## Saccharomyces cerevisiae HEM2 (Delta-aminolevulinic acid dehydratase)

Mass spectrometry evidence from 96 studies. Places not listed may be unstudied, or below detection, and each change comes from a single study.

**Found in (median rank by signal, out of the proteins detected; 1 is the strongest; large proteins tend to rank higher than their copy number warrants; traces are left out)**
colonies; #510 of 2500 (1 study)
meiotic cells; #580 of 2600 (1 study)
cultured cells; #720 of 3000 (87 studies, middle half 570 to 930)

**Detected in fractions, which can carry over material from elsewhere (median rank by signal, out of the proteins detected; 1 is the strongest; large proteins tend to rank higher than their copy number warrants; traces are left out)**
cultured cells, nucleus; #450 of 3300 (1 study)
cultured cells, cytosol; #420 of 2600 (1 study)
cultured cells, soluble fraction; #570 of 2700 (3 studies, 520 to 730)
cultured cells, mitochondria; #680 of 3300 (2 studies, 650 to 700)

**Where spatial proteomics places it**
cytosol; yeast cells

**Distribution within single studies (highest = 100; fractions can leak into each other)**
fractions of cultured cells: whole 100, crude membranes 19, carbonate-washed membranes 12, ER membranes, Rtn1 immunoisolation 9
fractions of cultured cells: 100 kDa filter retentate 100
fractions of cultured cells: cytosol 100, 3,000 g pellet 21, 1,000 g pellet 18, 24,000 g pellet 18, down to 78,000 g pellet 5

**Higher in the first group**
glycerol-evolved clones vs parental strain, grown in the glycerol evolution medium, in diploid wine yeast Saccharomyces cerevisiae cultures grown in the glycerol evolution medium (glycerol, phenylalanine, threonine): 1.9-fold (n=3)
desiccated and rehydrated soluble fraction vs total lysate, in clarified lysate of Saccharomyces cerevisiae BY4742 cells from log-phase culture: 1.9-fold (n=3)
ethanol vs glucose as carbon source, wild type, in Saccharomyces cerevisiae cells: 2.4-fold (n=4)
oleate vs glucose as carbon source, in whole cells of Saccharomyces cerevisiae strain BY4741: 1.5-fold (n=4)
prior heat shock vs no heat shock, 1 h glucose starvation, in haploid Saccharomyces cerevisiae cells grown in SCD medium: 1.7-fold (n=4)
37 °C vs 23 °C in wild type, in mitochondria isolated from Saccharomyces cerevisiae YPH499 cells: 1.7-fold (n=4)

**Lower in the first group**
nitrogen limitation (C/N 50) vs carbon limitation, in Saccharomyces cerevisiae chemostat cultures at dilution rate 0.2 per hour: 1.4-fold (n=2)
nitrogen limitation (C/N 115) vs carbon limitation, in Saccharomyces cerevisiae chemostat cultures at dilution rate 0.2 per hour: 1.6-fold (n=2)
10 mM 3-AT (15 min) vs untreated, monosome fraction, in sucrose gradient fractions of formaldehyde-crosslinked cytoplasmic extracts from Saccharomyces cerevisiae BY4741 cells: 3.2-fold (n=4)

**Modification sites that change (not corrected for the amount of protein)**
S254 phosphorylation (P05373): nitrogen starvation vs exponential growth, wild type, in Saccharomyces cerevisiae wild-type cells grown in synthetic dextrose complete medium: 11-fold higher (n=6)